== 26S proteasome regulatory subunit 7A (RPT1A) in Oryza sativa ==

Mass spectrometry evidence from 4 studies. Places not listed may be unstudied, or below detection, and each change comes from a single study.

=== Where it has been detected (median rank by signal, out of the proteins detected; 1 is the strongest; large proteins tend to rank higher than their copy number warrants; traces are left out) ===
* cultured cells; no. 300 of 1900 (1 study)
* leaf; no. 810 of 8200 (2 studies, 340 to 1300)
* anther; no. 750 of 1700 (1 study)